# KRTDAP (Keratinocyte differentiation-associated protein), Homo sapiens

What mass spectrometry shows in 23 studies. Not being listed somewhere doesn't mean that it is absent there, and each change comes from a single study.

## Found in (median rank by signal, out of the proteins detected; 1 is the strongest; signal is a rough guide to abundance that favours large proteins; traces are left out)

* organotypic epidermis	#53 of 6700 (1 study)
* inner foreskin	#21 of 580 (1 study)
* epidermis of skin equivalent	#84 of 3700 (1 study)
* outer foreskin	#41 of 600 (1 study)
* skin organoid epidermis	#180 of 7100 (1 study)
* gingiva	#260 of 1400 (1 study)
* head and neck squamous cell carcinoma tumor	#780 of 9200 (1 study)
* skin	#320 of 1500 (6 studies, 250 to 1200)
* anus	#610 of 2600 (1 study)
* stratum corneum	#1000 of 3500 (1 study)
* blood plasma	#580 of 840 (3 studies, 330 to 840)
* dental plaque (microbial community with Homo sapiens)	#1400 of 2500 (1 study)
* tumor interstitial fluid	#1500 of 2200 (1 study)
* esophagus	#4200 of 6000 (1 study)

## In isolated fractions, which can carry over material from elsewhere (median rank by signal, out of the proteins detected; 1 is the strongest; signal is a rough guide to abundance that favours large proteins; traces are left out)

* skin, amyloid fibril extract	#350 of 1900 (1 study)

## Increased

* toxic epidermal necrolysis vs healthy skin, in pan-cytokeratin-positive keratinocytes laser-microdissected from FFPE skin biopsies of people: 1.5-fold (n=5)
* 7 days after wounding vs 1 day after wounding, in full-thickness skin biopsies from leg wounds of healthy older adults: 1.8-fold (n=14)

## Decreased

* ARDS vs healthy controls, in serum from human adults: 2.4-fold (n=5)
* SARS-CoV-2 infection vs mock, both vehicle-treated, in primary normal human bronchial epithelial cells (NHBE) grown in culture: quantified only in mock vehicle (n=6)